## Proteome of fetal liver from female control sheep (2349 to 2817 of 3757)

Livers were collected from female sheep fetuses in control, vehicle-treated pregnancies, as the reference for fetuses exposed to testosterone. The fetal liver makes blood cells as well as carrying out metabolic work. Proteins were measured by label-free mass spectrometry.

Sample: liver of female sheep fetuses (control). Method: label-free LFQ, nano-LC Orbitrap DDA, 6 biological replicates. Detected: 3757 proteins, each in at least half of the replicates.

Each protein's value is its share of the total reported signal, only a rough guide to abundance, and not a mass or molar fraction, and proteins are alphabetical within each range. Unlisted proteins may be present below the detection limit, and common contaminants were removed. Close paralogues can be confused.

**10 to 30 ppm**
  A5H1Q0 – Desmoglein 1 from Sus scrofa
  ABLIM3 – Actin binding LIM protein family member 3 from Equus caballus
  ABP1 – Amine oxidase from Bos taurus
  ACP6 – Acid phosphatase 6, lysophosphatidic from Ovis aries
  ACSM1 – Acyl-CoA synthetase medium chain family member 1 from Ovis aries
  ACTL6A – Actin like 6A from Sus scrofa
  ACTR3B – ARP3 actin related protein 3 homolog B from Sus scrofa
  ADAM10 – Disintegrin and metalloproteinase domain-containing protein 10 from Bos taurus
  ADPGK – ADP dependent glucokinase from Ovis aries
  AFG3L2 – AFG3 like matrix AAA peptidase subunit 2 from Ovis aries
  AIP – Peptidylprolyl isomerase from Bos taurus
  ALAD – Delta-aminolevulinic acid dehydratase from Ovis aries
  ALDOC – Fructose-bisphosphate aldolase from Bos taurus
  AOC1 – Amine oxidase from Equus caballus
  AP3B1 – AP-3 complex subunit beta from Ovis aries
  APEX1 – DNA repair nuclease/redox regulator APEX1 from Bos taurus
  APOM – Apolipoprotein M from Bos taurus
  APRT – Adenine phosphoribosyltransferase from Sus scrofa
  ARFGAP1 – ADP ribosylation factor GTPase activating protein 1 from Bos taurus
  ARID1A – AT-rich interaction domain 1A from Sus scrofa
  ARL6IP5 – PRA1 family protein 3 from Bos taurus
  ARMC1 – Armadillo repeat-containing protein 1 from Bos taurus
  ARMC10 – Armadillo repeat containing 10 from Ovis aries
  ARMT1 – Acidic residue methyltransferase 1 from Ovis aries
  ARRB1 – Beta-arrestin-1 from Bos taurus
  ASAH1 – N-acylsphingosine amidohydrolase 1 from Ovis aries
  ATP6V0C – V-type proton ATPase 16 kDa proteolipid subunit c from Ovis aries
  AUH – AU RNA binding methylglutaconyl-CoA hydratase from Equus caballus
  AUH – AU RNA binding methylglutaconyl-CoA hydratase from Sus scrofa
  B2M – Beta-2-microglobulin from Ovis aries
  Bac11 – Bactinecin 11 from Ovis aries
  BCCIP – BRCA2 and CDKN1A-interacting protein from Ovis aries
  BCO1 – Uncharacterized protein from Ovis aries
  BOLA3 – BolA-like protein 3 from Bos taurus
  BPNT1 – 3'(2'),5'-bisphosphate nucleotidase 1 from Bos taurus
  BRWD1 – Proteasome assembly chaperone 1 from Sus scrofa
  C12orf10 – Chromosome 12 open reading frame 10 from Ovis aries
  C1orf27 – Chromosome 1 open reading frame 27 from Ovis aries
  C6H1orf50 – Chromosome 6 C1orf50 homolog from Sus scrofa
  C9 – Complement C9 from Ovis aries
  CAD – Uncharacterized protein from Bos taurus
  CAVIN1 – Caveolae associated protein 1 from Bos taurus
  CCS – Copper chaperone for superoxide dismutase from Ovis aries
  CD163 – CD163 molecule from Ovis aries
  CD74 – CD74 molecule from Ovis aries
  CDH22 – Cadherin 22 from Bos taurus
  CELF1 – CUGBP Elav-like family member 1 from Bos taurus
  CHCHD2 – Coiled-coil-helix-coiled-coil-helix domain containing 2 from Bos taurus
  CHN2 – Chimerin 2 from Equus caballus
  CHTOP – Chromatin target of PRMT1 protein from Bos taurus
  CIAO1 – Probable cytosolic iron-sulfur protein assembly protein CIAO1 from Ovis aries
  CLEC3B – Tetranectin from Bos taurus
  CLPB – ClpB homolog, mitochondrial AAA ATPase chaperonin from Ovis aries
  CLPP – ATP-dependent Clp protease proteolytic subunit from Ovis aries
  CNP – 2,3-cyclic-nucleotide 3-phosphodiesterase from Sus scrofa
  COL12A1 – Collagen type XII alpha 1 chain from Ovis aries
  COL14A1 – Collagen type XIV alpha 1 chain from Sus scrofa
  COL6A1 – Collagen type VI alpha 1 chain from Bos taurus
  COL6A2 – Collagen type VI alpha 2 chain from Ovis aries
  COPG1 – Coatomer subunit gamma from Sus scrofa
  COPS7A – COP9 signalosome subunit 7A from Ovis aries
  CPNE1 – Copine-1 from Bos taurus
  CPSF7 – Cleavage and polyadenylation specific factor 7 from Bos taurus
  CPXV011 – CPXV011 protein from Cowpox virus
  CRYAB – Alpha-crystallin B chain from Ovis aries
  CTCF – CCCTC-binding factor from Bos taurus
  CTPS1 – CTP synthase from Ovis aries
  CYP2A6 – Uncharacterized protein from Ovis aries
  DAD1 – Dolichyl-diphosphooligosaccharide--protein glycosyltransferase subunit DAD1 from Sus scrofa
  DCPS – Decapping enzyme, scavenger from Equus caballus
  DCTN1 – Dynactin subunit 1 from Ovis aries
  DCTN1 – Dynactin subunit 1 from Bos taurus
  DHODH – Dihydroorotate dehydrogenase (quinone), mitochondrial from Bos taurus
  DIABLO – Diablo IAP-binding mitochondrial protein from Ovis aries
  DMGDH – Dimethylglycine dehydrogenase from Ovis aries
  DSN1 – DSN1 homolog, MIS12 kinetochore complex component from Bos taurus
  DUSP9 – Dual specificity protein phosphatase from Ovis aries
  EDEM3 – alpha-1,2-Mannosidase from Ovis aries
  eIF2aK2 – Interferon-induced double-stranded RNA-activated protein kinase from Ovis aries
  EIF2B3 – Eukaryotic translation initiation factor 2B subunit gamma from Ovis aries
  EIF3J – Eukaryotic translation initiation factor 3 subunit J from Bos taurus
  EML4 – Echinoderm microtubule associated protein like 4 from Ovis aries
  ENDOG – Endonuclease G, mitochondrial from Bos taurus
  ERCC3 – ERCC excision repair 3, TFIIH core complex helicase subunit from Ovis aries
  ERLIN1 – ER lipid raft-associated 1 from Sus scrofa
  FAAH – Fatty acid amide hydrolase from Ovis aries
  FAM208B – Family with sequence similarity 208 member B from Ovis aries
  FBXO21 – F-box protein 21 from Ovis aries
  FDX1 – Adrenodoxin from Ovis aries
  FHIT – Bis(5'-adenosyl)-triphosphatase from Bos taurus
  FIS1 – Mitochondrial fission 1 protein from Bos taurus
  FKBP15 – Peptidylprolyl isomerase from Bos taurus
  FKBP4 – Peptidyl-prolyl cis-trans isomerase FKBP4 from Bos taurus
  FLJ10803 – Cytochrome c oxidase assembly factor 1 homolog from Bos taurus
  FN3KRP – Fructosamine 3 kinase related protein from Ovis aries
  FTO – Fat mass and obesity associated protein from Sus scrofa
  G3N234 – Uncharacterized protein from Bos taurus
  GBA – Glucosylceramidase from Ovis aries
  GCN1 – GCN1, eIF2 alpha kinase activator homolog from Bos taurus
  GCN1 – GCN1, eIF2 alpha kinase activator homolog from Equus caballus
  GDA – Guanine deaminase from Ovis aries
  GIT2 – GIT ArfGAP 2 from Bos taurus
  GLUL – Glutamine synthetase from Bos taurus
  GLYR1 – Cytokine-like nuclear factor N-PAC from Bos taurus
  GNAI3 – G protein subunit alpha i3 from Bos taurus
  GNG12 – Guanine nucleotide-binding protein G(I)/G(S)/G(O) subunit gamma-12 from Bos taurus
  GOLGA5 – Golgin A5 from Bos taurus
  GOLGB1 – Golgin B1 from Ovis aries
  GOSR1 – Golgi SNAP receptor complex member 1 from Bos taurus
  GOSR2 – Uncharacterized protein from Bos taurus
  GSDMD – Gasdermin D from Ovis aries
  GSK3B – Glycogen synthase kinase 3 beta from Capra hircus
  GSTA4 – Glutathione S-transferase alpha 4 from Sus scrofa
  HBS1L – Uncharacterized protein from Bos taurus
  HCFC1 – Host cell factor C1 from Bos taurus
  HDDC3 – HD domain containing 3 from Bos taurus
  HDGFL2 – HDGF like 2 from Ovis aries
  HGS – Hepatocyte growth factor-regulated tyrosine kinase substrate from Bos taurus
  HIP1R – Huntingtin interacting protein 1 related from Ovis aries
  HPF1 – Histone PARylation factor 1 from Ovis aries
  HSD17B13 – Uncharacterized protein from Sus scrofa
  HSD17B6 – 17-beta-hydroxysteroid dehydrogenase type 6 from Bos taurus
  IDH3B – Isocitrate dehydrogenase [NAD] subunit beta, mitochondrial from Bos taurus
  IQGAP2 – IQ motif containing GTPase activating protein 2 from Equus caballus
  ITIH2 – Inter-alpha-trypsin inhibitor heavy chain H2 from Bos taurus
  K9K4D6 – Peptidyl-prolyl cis-trans isomerase from Equus caballus
  K9KD17 – Asparaginyl-tRNA synthetase, cytoplasmic-like protein from Equus caballus
  KCMF1 – Potassium channel modulatory factor 1 from Equus caballus
  KEL – Kell blood group, metallo-endopeptidase from Ovis aries
  L2HGDH – L-2-hydroxyglutarate dehydrogenase from Sus scrofa
  LAMB1 – Laminin subunit beta 1 from Equus caballus
  LAMC1 – Laminin subunit gamma 1 from Bos taurus
  LAMP2 – Lysosomal-associated membrane protein 2 from Bos taurus
  LAMTOR3 – Ragulator complex protein LAMTOR3 from Bos taurus
  LIMS1 – LIM and senescent cell antigen-like-containing domain protein from Sus scrofa
  LMF2 – Lipase maturation factor from Ovis aries
  LOC100065767 – Amine oxidase from Equus caballus
  LOC100513346 – Coronin from Sus scrofa
  LOC100517803 – Glycine N-acyltransferase-like protein from Sus scrofa
  LOC101108419 – Uncharacterized protein from Ovis aries
  LOC101113831 – Uncharacterized protein from Ovis aries
  LOC101122262 – Uncharacterized protein from Ovis aries
  LOC511936 – Cytochrome P450 2J2 from Bos taurus
  LOC513482 – LOC513482 protein from Bos taurus
  LONP2 – Lon protease homolog 2, peroxisomal from Ovis aries
  LRPAP1 – Low density lipoprotein receptor-related protein associated protein 1 from Bos taurus
  LRPAP1 – LDL receptor related protein associated protein 1 from Ovis aries
  LSM7 – LSM7 homolog, U6 small nuclear RNA and mRNA degradation associated from Sus scrofa
  LYVE1 – Lymphatic vessel endothelial hyaluronic acid receptor 1 from Bos taurus
  MAP2K1 – Mitogen-activated protein kinase kinase 1 from Sus scrofa
  MBD1 – Methyl-CpG binding domain protein 1 from Bos taurus
  MEMO1 – Mediator of cell motility 1 from Equus caballus
  MGST3 – Microsomal glutathione S-transferase 3 from Equus caballus
  MIA3 – MIA family member 3, ER export factor from Ovis aries
  MIOX – Inositol oxygenase from Bos taurus
  MMS19 – MMS19 homolog, cytosolic iron-sulfur assembly component from Ovis aries
  MOGS – Mannosyl-oligosaccharide glucosidase from Sus scrofa
  MON2 – MON2 homolog, regulator of endosome-to-Golgi trafficking from Equus caballus
  MPP6 – Membrane palmitoylated protein 6 from Bos taurus
  MRPS25 – Mitochondrial ribosomal protein S25 from Equus caballus
  MRPS9 – Small ribosomal subunit protein uS9m from Bos taurus
  MSH6 – MutS homolog 6 from Bos taurus
  MTPAP – Mitochondrial poly(A) polymerase from Ovis aries
  MTTP – Microsomal triglyceride transfer protein large subunit from Sus scrofa
  MTX1 – Metaxin-1 from Bos taurus
  MYCBP – c-Myc-binding protein from Bos taurus
  MYDGF – Myeloid derived growth factor from Ovis aries
  MYOC – Myocilin from Sus scrofa
  NAAA – N-acylethanolamine acid amidase from Bos taurus
  NAT10 – RNA cytidine acetyltransferase from Ovis aries
  NAXD – ATP-dependent (S)-NAD(P)H-hydrate dehydratase from Bos taurus
  NBEA – Neurobeachin from Ovis aries
  NCAPH – Condensin complex subunit 2 from Ovis aries
  NCKAP1 – NCK associated protein 1 from Sus scrofa
  NECTIN2 – Nectin cell adhesion molecule 2 from Ovis aries
  NFU1 – NFU1 iron-sulfur cluster scaffold from Bos taurus
  NPC2 – NPC intracellular cholesterol transporter 2 from Bos taurus
  NUDT16 – U8 snoRNA-decapping enzyme from Ovis aries
  NUDT5 – Nudix hydrolase 5 from Ovis aries
  NUP107 – Nucleoporin 107 from Ovis aries
  NUP43 – Nucleoporin 43 from Equus caballus
  NUP62 – Nucleoporin 62 from Ovis aries
  NUP85 – Nucleoporin 85 from Sus scrofa
  NUPL1 – NUPL1 protein from Bos taurus
  OXCT1 – Succinyl-CoA:3-ketoacid-coenzyme A transferase from Bos taurus
  PALM3 – Paralemmin 3 from Ovis aries
  PARVA – Parvin alpha from Sus scrofa
  PBXIP1 – PBX homeobox interacting protein 1 from Ovis aries
  PCBD2 – Pterin-4 alpha-carbinolamine dehydratase 2 from Equus caballus
  PDCD6IP – Programmed cell death 6 interacting protein from Equus caballus
  PDCD6IP – Programmed cell death 6 interacting protein from Bos taurus
  PDHA1 – Pyruvate dehydrogenase E1 component subunit alpha, somatic form, mitochondrial from Bos taurus
  PDHX – Pyruvate dehydrogenase protein X component from Bos taurus
  PDIA4 – Protein disulfide-isomerase from Sus scrofa
  PDLIM3 – PDZ and LIM domain protein 3 from Bos taurus
  PFDN4 – Prefoldin subunit 4 from Bos taurus
  PFDN6 – Prefoldin subunit 6 from Bos taurus
  PFKL – ATP-dependent 6-phosphofructokinase, liver type from Bos taurus
  PFKP – 6-phosphofructokinase from Ovis aries
  PGM3 – Phosphoacetylglucosamine mutase from Ovis aries
  PLG – Plasminogen from Capra hircus
  POGLUT1 – Protein O-glucosyltransferase 1 from Ovis aries
  POLA1 – DNA polymerase from Ovis aries
  POLD1 – DNA polymerase from Equus caballus
  PPM1F – Protein phosphatase, Mg2+/Mn2+ dependent 1F from Ovis aries
  PPOX – Protoporphyrinogen oxidase from Bos taurus
  PPOX – Protoporphyrinogen oxidase from Equus caballus
  PPP3CA – Protein phosphatase 3 catalytic subunit alpha from Bos taurus
  PPP4C – Serine/threonine-protein phosphatase 4 catalytic subunit from Bos taurus
  PRCP – Lysosomal Pro-X carboxypeptidase from Bos taurus
  PRIM1 – DNA primase from Ovis aries
  PRPF6 – Pre-mRNA processing factor 6 from Sus scrofa
  PTBP3 – Polypyrimidine tract binding protein 3 from Equus caballus
  PTGES3L-AARSD1 – PTGES3L-AARSD1 readthrough from Ovis aries
  PTRH2 – Peptidyl-tRNA hydrolase 2, mitochondrial from Bos taurus
  PXN – Paxillin from Ovis aries
  RAB27B – RAB27B, member RAS oncogene family from Ovis aries
  RALB – RAS like proto-oncogene B from Bos taurus
  RANBP10 – Ran-binding protein 10 from Bos taurus
  RFC3 – Replication factor C subunit 3 from Bos taurus
  RFC4 – Replication factor C subunit 4 from Ovis aries
  RNF123 – Ring finger protein 123 from Ovis aries
  RNH1 – Ribonuclease inhibitor from Sus scrofa
  RTL8A – Retrotransposon Gag-like protein 8 from Bos taurus
  SAMHD1 – Uncharacterized protein from Sus scrofa
  SARDH – Uncharacterized protein from Sus scrofa
  SARM1 – Sterile alpha and TIR motif containing 1 from Ovis aries
  SAT2 – Thialysine N-epsilon-acetyltransferase from Bos taurus
  SCRN3 – Secernin 3 from Ovis aries
  SDF2L1 – Stromal cell-derived factor 2-like protein 1 from Bos taurus
  SDF4 – 45 kDa calcium-binding protein from Bos taurus
  SELENOF – Selenoprotein F from Bos taurus
  SERPINF2 – Alpha-2-antiplasmin from Bos taurus
  SHPK – Uncharacterized protein from Ovis aries
  SLC1A4 – Neutral amino acid transporter A from Bos taurus
  SLC22A18 – Solute carrier family 22 member 18 from Bos taurus
  SLC22A7 – Solute carrier family 22 member 7 from Ovis aries
  SLC9A3R2 – Na(+)/H(+) exchange regulatory cofactor NHE-RF from Bos taurus
  SMNDC1 – Survival of motor neuron-related-splicing factor 30 from Bos taurus
  SMPDL3A – Sphingomyelin phosphodiesterase acid like 3A from Ovis aries
  SND1 – Staphylococcal nuclease and tudor domain containing 1 from Ovis aries
  SOAT2 – O-acyltransferase from Bos taurus
  SPTLC1 – Serine palmitoyltransferase 1 from Bos taurus
  SRP72 – Signal recognition particle subunit SRP72 from Equus caballus
  SSBP1 – Single stranded DNA binding protein 1 from Ovis aries
  STAM – Signal transducing adaptor molecule from Bos taurus
  STAT5A – Signal transducer and activator of transcription from Ovis aries
  SYPL1 – Uncharacterized protein from Bos taurus
  TCEA3 – Transcription elongation factor A protein 3 from Bos taurus
  TFR2 – Transferrin receptor 2 from Ovis aries
  THNSL1 – Threonine synthase like 1 from Ovis aries
  THOC2 – Uncharacterized protein from Bos taurus
  THRAP3 – Thyroid hormone receptor associated protein 3 from Ovis aries
  TM9SF2 – Transmembrane 9 superfamily member from Ovis aries
  TM9SF3 – Transmembrane 9 superfamily member from Equus caballus
  TMED4 – Transmembrane p24 trafficking protein 4 from Sus scrofa
  TNKS1BP1 – Tankyrase 1 binding protein 1 from Ovis aries
  TOR1AIP1 – Torsin 1A interacting protein 1 from Ovis aries
  TRAM1 – Translocating chain-associated membrane protein 1 from Bos taurus
  TRIM25 – Tripartite motif containing 25 from Ovis aries
  TRIM32 – Tripartite motif containing 32 from Equus caballus
  TSG101 – Tumor susceptibility 101 from Bos taurus
  TUBB1 – Tubulin beta chain from Bos taurus
  TWF2 – Uncharacterized protein from Equus caballus
  TXLNA – Taxilin alpha from Bos taurus
  UGT1A6 – UDP-glucuronosyltransferase from Equus caballus
  W5NPU0 – Uncharacterized protein from Ovis aries
  W5NT24 – Uncharacterized protein from Ovis aries
  W5NT82 – Uncharacterized protein from Ovis aries
  W5NTF9 – Uncharacterized protein from Ovis aries
  W5NY14 – Uncharacterized protein from Ovis aries
  W5PBG1 – Uncharacterized protein from Ovis aries
  W5PFX4 – Uncharacterized protein from Ovis aries
  W5PIZ6 – Uncharacterized protein from Ovis aries
  W5PRW2 – Homeobox protein engrailed-like from Ovis aries
  W5PWM2 – Uncharacterized protein from Ovis aries
  W5QB71 – N-acetylglucosamine-6-phosphate deacetylase from Ovis aries
  W5QC92 – Uncharacterized protein from Ovis aries
  W5QH24 – Uncharacterized protein from Ovis aries
  WAPL – WAPL cohesin release factor from Ovis aries
  ZFR – Zinc finger RNA binding protein from Sus scrofa
  ZW10 – Zw10 kinetochore protein from Ovis aries

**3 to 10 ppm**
  A0A0E3THH6 – RNA-directed RNA polymerase from Bovine viral diarrhea virus
  A0A1L7BAT5 – E2 from Bovine viral diarrhea virus
  A1BG – Alpha-1B-glycoprotein from Bos taurus
  ABCB7 – Uncharacterized protein from Bos taurus
  ABHD10 – Abhydrolase domain containing 10 from Sus scrofa
  ACBD5 – Acyl-CoA-binding domain-containing protein 5 from Bos taurus
  ACOT7 – Acyl-CoA thioesterase 7 from Bos taurus
  ACP5 – Tartrate-resistant acid phosphatase type 5 from Equus caballus
  ACSL3 – Acyl-CoA synthetase long chain family member 3 from Ovis aries
  ACSS1 – Acyl-CoA synthetase short chain family member 1 from Sus scrofa
  AGL – Glycogen debranching enzyme from Equus caballus
  AGPS – Alkylglycerone-phosphate synthase from Bos taurus
  ALDH16A1 – Aldehyde dehydrogenase family 16 member A1 from Bos taurus
  ALDH16A1 – Aldehyde dehydrogenase 16 family member A1 from Sus scrofa
  APIP – Methylthioribulose-1-phosphate dehydratase from Ovis aries
  ARMC6 – Armadillo repeat containing 6 from Ovis aries
  ARVCF – Armadillo repeat gene deleted in velocardiofacial syndrome from Bos taurus
  ASPH – Aspartyl/asparaginyl beta-hydroxylase from Bos taurus
  ATP6V1E1 – V-type proton ATPase subunit E 1 from Bos taurus
  BABAM2 – BRISC and BRCA1-A complex member 2 from Bos taurus
  BCAS2 – Breast carcinoma amplified sequence 2 from Bos taurus
  BCO2 – Beta-carotene oxygenase 2 from Ovis aries
  BPGM – Phosphoglycerate mutase from Ovis aries
  BTD – Biotinidase from Ovis aries
  C16H5orf51 – Uncharacterized protein from Ovis aries
  C16orf62 – Chromosome 16 open reading frame 62 from Bos taurus
  C19orf70 – MICOS complex subunit MIC13 from Bos taurus
  CADM1 – Cell adhesion molecule 1 from Sus scrofa
  CCAR1 – Cell division cycle and apoptosis regulator 1 from Bos taurus
  CDH1 – Cadherin 1 from Ovis aries
  CDK2 – Cyclin-dependent kinase 2 from Bos taurus
  CHDH – Choline dehydrogenase from Ovis aries
  CLASP1 – Cytoplasmic linker associated protein 1 from Bos taurus
  CLPX – Caseinolytic mitochondrial matrix peptidase chaperone subunit from Bos taurus
  CLUH – Clustered mitochondria protein homolog from Bos taurus
  CNPY4 – Canopy FGF signaling regulator 4 from Ovis aries
  COA3 – Cytochrome c oxidase assembly factor 3 from Equus caballus
  COL6A5 – Collagen type VI alpha 5 chain from Ovis aries
  COMMD3 – COMM domain-containing protein 3 from Bos taurus
  COPS8 – COP9 signalosome subunit 8 from Bos taurus
  CTPS2 – CTP synthase from Equus caballus
  CTSH – Cathepsin H from Capra hircus
  CUTC – CutC copper transporter from Bos taurus
  CYRIB – CYFIP-related Rac1 interactor B from Bos taurus
  DCAF11 – DDB1- and CUL4-associated factor 11 from Bos taurus
  DCAF8 – Uncharacterized protein from Equus caballus
  DDX21 – Uncharacterized protein from Bos taurus
  DECR2 – 2,4-dienoyl CoA reductase 2, peroxisomal from Sus scrofa
  DPYSL3 – DPYSL3 protein from Bos taurus
  EARS2 – Glutamyl-tRNA synthetase 2, mitochondrial from Bos taurus
  EARS2 – Glutamyl-tRNA synthetase 2, mitochondrial from Equus caballus
  ECHDC1 – Ethylmalonyl-CoA decarboxylase 1 from Ovis aries
  ECM1 – Extracellular matrix protein 1 from Ovis aries
  EEF1B – Elongation factor 1-beta from Sus scrofa
  EIF2B4 – Eukaryotic translation initiation factor 2B subunit delta from Ovis aries
  EML2 – Echinoderm microtubule associated protein like 2 from Bos taurus
  ESRP2 – Epithelial splicing regulatory protein 2 from Ovis aries
  EXOC1 – Exocyst complex component 1 from Bos taurus
  FADD – FAS-associated death domain protein from Ovis aries
  FAM114A1 – Protein FAM114A2 from Bos taurus
  FKBP9 – Peptidyl-prolyl cis-trans isomerase FKBP9 from Bos taurus
  FLOT1 – Flotillin-1 from Bos taurus
  FMR1 – Fragile X mental retardation 1 from Bos taurus
  FZD4 – Frizzled class receptor 4 from Ovis aries
  GGCX – Vitamin K-dependent gamma-carboxylase from Ovis aries
  GLDC – Glycine cleavage system P protein from Ovis aries
  GLE1 – GLE1, RNA export mediator from Ovis aries
  GNS – N-acetylglucosamine-6-sulfatase from Capra hircus
  GSTM4 – Glutathione S-transferase Mu 1 from Bos taurus
  HCK – Tyrosine-protein kinase from Bos taurus
  HDHD1A – Haloacid dehalogenase-like hydrolase domain containing 1A from Bos taurus
  HECTD1 – HECT domain E3 ubiquitin protein ligase 1 from Equus caballus
  HSD3B7 – 3 beta-hydroxy-delta 5-C27-steroid oxidoreductase from Bos taurus
  HSPBP1 – HSPA (Heat shock 70kDa) binding protein, cytoplasmic cochaperone 1 from Bos taurus
  IL1RN – Interleukin 1 receptor antagonist from Ovis aries
  IRF2BP2 – Interferon regulatory factor 2 binding protein 2 from Bos taurus
  IST1 – IST1 homolog from Bos taurus
  ITIH1 – Inter-alpha-trypsin inhibitor heavy chain H1 from Bos taurus
  KYAT3 – Kynurenine aminotransferase 3 from Ovis aries
  LAMTOR2 – Ragulator complex protein LAMTOR2 from Bos taurus
  LANCL2 – LANCL2 protein from Bos taurus
  LARGE2 – LARGE xylosyl- and glucuronyltransferase 2 from Sus scrofa
  LOC100515222 – UDP-glucuronosyltransferase from Sus scrofa
  LOC101102413 – Uncharacterized protein from Ovis aries
  LOC101104725 – Uncharacterized protein from Ovis aries
  LOC107133263 – Histone H2B from Bos taurus
  LRP1 – LDL receptor related protein 1 from Bos taurus
  LUM – Lumican from Ovis aries
  LXN – Latexin from Bos taurus
  MAP2K2 – Uncharacterized protein from Bos taurus
  MAP2K4 – Mitogen-activated protein kinase kinase 4 from Sus scrofa
  MECP2 – Methyl-CpG-binding protein 2 from Sus scrofa
  METAP1 – Methionine aminopeptidase 1 from Bos taurus
  MMGT1 – ER membrane protein complex subunit 5 from Bos taurus
  MPDU1 – Mannose-P-dolichol utilization defect 1 from Bos taurus
  MRPS27 – Mitochondrial ribosomal protein S27 from Ovis aries
  MTHFD1L – Methylenetetrahydrofolate dehydrogenase (NADP+ dependent) 1 like from Ovis aries
  MVK – Mevalonate kinase from Ovis aries
  MVK – Mevalonate kinase from Bos taurus
  MYLK – Myosin light chain kinase, smooth muscle from Ovis aries
  NAE1 – NEDD8-activating enzyme E1 regulatory subunit from Bos taurus
  NCF2 – Neutrophil cytosolic factor 2 from Ovis aries
  ND5 – NADH-ubiquinone oxidoreductase chain 5 from Sus scrofa
  NDUFB6 – NADH dehydrogenase [ubiquinone] 1 beta subcomplex subunit 6 from Bos taurus
  NFS1 – Uncharacterized protein from Bos taurus
  NINJ1 – Ninjurin 1 from Bos taurus
  NOL9 – Nucleolar protein 9 from Ovis aries
  NRBP1 – Nuclear receptor binding protein 1 from Equus caballus
  NT5DC1 – 5'-nucleotidase domain-containing protein 1 from Bos taurus
  NUB1 – NEDD8 ultimate buster 1 from Bos taurus
  OGDH – 2-oxoglutarate dehydrogenase, mitochondrial from Sus scrofa
  OS9 – OS9, endoplasmic reticulum lectin from Ovis aries
  p97bcnt2 – Bucentaur-2 from Bos taurus
  PARP2 from Ovis aries
  PCOLCE – Procollagen C-endopeptidase enhancer from Bos taurus
  PEA15 – Phosphoprotein enriched in astrocytes 15 from Bos taurus
  PGAM5 – PGAM family member 5, mitochondrial serine/threonine protein phosphatase from Bos taurus
  PGP – Glycerol-3-phosphate phosphatase from Bos taurus
  PHLDB2 – Pleckstrin homology like domain family B member 2 from Sus scrofa
  PLA2G4A – Phospholipase A2 from Ovis aries
  PLAA – PLAA protein from Bos taurus
  PLBD2 – Putative phospholipase B-like 2 from Bos taurus
  PON1 – Paraoxonase 1 from Bos taurus
  PPME1 – Protein phosphatase methylesterase 1 from Bos taurus
  PPP1R12A – Protein phosphatase 1 regulatory subunit 12A from Equus caballus
  PPP1R14B – Protein phosphatase 1 regulatory subunit 14B from Sus scrofa
  PPP1R8 – Nuclear inhibitor of protein phosphatase 1 from Bos taurus
  PPP2R5C – Serine/threonine-protein phosphatase 2A 56 kDa regulatory subunit from Equus caballus
  PPP2R5D – PPP2R5D protein from Bos taurus
  PPP4R3B – Protein phosphatase 4 regulatory subunit 3B from Equus caballus
  PRPF40A – Pre-mRNA processing factor 40 homolog A from Bos taurus
  PSMF1 – Proteasome inhibitor PI31 subunit from Bos taurus
  PTGS1 – Prostaglandin G/H synthase 1 from Ovis aries
  RAB21 – RAB21, member RAS oncogene family from Equus caballus
  RBM25 – RNA binding motif protein 25 from Equus caballus
  RCC1 – Regulator of chromosome condensation 1 from Ovis aries
  RCN2 – Uncharacterized protein from Sus scrofa
  RELA – NF-kappaB transcription factor p65 subunit from Bos taurus
  RETN – Uncharacterized protein from Ovis aries
  RFK – Riboflavin kinase from Ovis aries
  RMDN2 – Regulator of microtubule dynamics 2 from Ovis aries
  RPN2 – Ribophorin II from Equus caballus
  RRBP1 – Ribosome binding protein 1 from Equus caballus
  RTN3 – Reticulon-3 from Bos taurus
  SCCPDH – Saccharopine dehydrogenase-like oxidoreductase from Bos taurus
  SCPEP1 – Carboxypeptidase from Ovis aries
  SDCBP – Uncharacterized protein from Sus scrofa
  SERPIND1 – Serpin family D member 1 from Ovis aries
  SF3B4 – Splicing factor 3b subunit 4 from Sus scrofa
  SGSH – N-sulfoglucosamine sulfohydrolase from Ovis aries
  SIL1 – SIL1 nucleotide exchange factor from Ovis aries
  SLC27A6 – Solute carrier family 27 member 6 from Ovis aries
  SLC43A3 – Uncharacterized protein from Ovis aries
  SLK – STE20 like kinase from Ovis aries
  SMC4 – Structural maintenance of chromosomes protein from Ovis aries
  SORBS3 – Sorbin and SH3 domain containing 3 from Sus scrofa
  SPHK2 – Sphingosine kinase 2 from Ovis aries
  sqle – Squalene epoxidase from Ovis aries
  SQSTM1 – Sequestosome 1 from Bos taurus
  STAB1 – Stabilin 1 from Ovis aries
  SUSD2 – Sushi domain containing 2 from Bos taurus
  SYPL1 – Synaptophysin like 1 from Ovis aries
  TBC1D15 – TBC1 domain family member 15 from Bos taurus
  TDH – L-threonine 3-dehydrogenase, mitochondrial from Bos taurus
  TK1 – Thymidine kinase from Ovis aries
  TMED5 – Transmembrane emp24 domain-containing protein 5 from Bos taurus
  TMLHE – Trimethyllysine hydroxylase, epsilon from Ovis aries
  TNFAIP8 – TNF alpha induced protein 8 from Ovis aries
  TPP2 – Tripeptidyl-peptidase 2 from Bos taurus
  TPRKB – TP53RK binding protein from Ovis aries
  TRAF2 – TNF receptor associated factor 2 from Ovis aries
  TRMT112 – tRNA methyltransferase subunit 11-2 from Ovis aries
  TTC37 – Tetratricopeptide repeat domain 37 from Bos taurus
  UBE2V1 – Ubiquitin-conjugating enzyme E2 variant 1 from Bos taurus
  UBTF – Upstream binding transcription factor, RNA polymerase I from Sus scrofa
  UFD1 – Ubiquitin recognition factor in ER associated degradation 1 from Sus scrofa
  UFL1 – E3 UFM1-protein ligase 1 from Bos taurus
  UHRF1 – E3 ubiquitin-protein ligase UHRF1 from Bos taurus
  UNC45A – Unc-45 myosin chaperone A from Ovis aries
  UQCRQ – Ubiquinol-cytochrome c reductase complex III subunit VII from Ovis aries
  USP10 – Ubiquitin carboxyl-terminal hydrolase 10 from Bos taurus
  VPS18 – VPS18 protein from Bos taurus
  W5PH95 – Uncharacterized protein from Ovis aries
  W5PNL2 – Uncharacterized protein from Ovis aries
  W5Q4H9 – Nucleoside diphosphate kinase from Ovis aries
  WHRN – Whirlin from Bos taurus
  XPNPEP3 – X-prolyl aminopeptidase 3 from Ovis aries